## At1g14810 (Semialdehyde dehydrogenase family protein), Arabidopsis thaliana

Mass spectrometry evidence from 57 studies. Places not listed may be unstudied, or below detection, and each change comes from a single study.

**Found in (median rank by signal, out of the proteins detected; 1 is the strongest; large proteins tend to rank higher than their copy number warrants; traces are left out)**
• whole plant: no. 370 of 4600 (5 studies, 320 to 1700)
• seedling: no. 450 of 4000 (17 studies, middle half 370 to 590)
• leaf epidermis: no. 440 of 3700 (1 study)
• shoot: no. 490 of 3700 (5 studies, 150 to 730)
• rosette: no. 450 of 3100 (4 studies, 270 to 1000)
• seedling (Arabidopsis thaliana with Actinacidiphila bryophytorum): no. 400 of 2400 (1 study)
• seedling (Arabidopsis thaliana with Actinacidiphila cocklensis): no. 400 of 2400 (1 study)
• leaf epidermis (Arabidopsis thaliana with Fusarium graminearum): no. 500 of 3600 (1 study)
• leaf: no. 470 of 2300 (14 studies, middle half 400 to 540)
• root: no. 810 of 6600 (5 studies, 340 to 1800)
• seed: no. 690 of 4600 (2 studies, 590 to 790)
• cultured cells: no. 780 of 4700 (2 studies, 550 to 1000)
• dry seed: no. 1100 of 2800 (1 study)
• embryo: no. 890 of 1900 (1 study)

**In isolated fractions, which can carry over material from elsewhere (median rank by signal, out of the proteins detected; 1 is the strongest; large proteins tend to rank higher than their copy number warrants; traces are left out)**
• cell suspension culture, soluble fraction: no. 120 of 6000 (1 study)
• leaf, membranes: no. 140 of 1500 (1 study)
• seed, polysomes: no. 440 of 5300 (1 study)
• hypocotyl, cytosol: no. 550 of 2900 (1 study)
• seed, monosomes: no. 990 of 6300 (1 study)
• cultured cells, clathrin-coated vesicles: no. 880 of 3400 (1 study)

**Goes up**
• 48 h vs 26 h after imbibition [seeds of Arabidopsis thaliana Col-0]: 2.9x (n=3)
• 72 h vs 48 h after imbibition [seeds of Arabidopsis thaliana Col-0]: 2.7x (n=3)
• 24 h white light vs 0 h (etiolated) [whole seedlings of Arabidopsis thaliana Col-0 grown 3 days in the dark]: 1.6x (n=3)
• 48 h white light vs 0 h (etiolated) [whole seedlings of Arabidopsis thaliana Col-0 grown 3 days in the dark]: 2.3x (n=3)
• 72 h white light vs 0 h (etiolated) [whole seedlings of Arabidopsis thaliana Col-0 grown 3 days in the dark]: 2.5x (n=3)
• 96 h white light vs 0 h (etiolated) [whole seedlings of Arabidopsis thaliana Col-0 grown 3 days in the dark]: 2.5x (n=3)
• carbon starvation vs control with carbon [Arabidopsis thaliana Col-0 plants]: 1.5x (n=4)

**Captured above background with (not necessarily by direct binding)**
• SWP73A-YFP pull-down vs YFP-only control [anti-GFP pull-downs from three-week-old Arabidopsis thaliana plants]: 2.3x (n=6)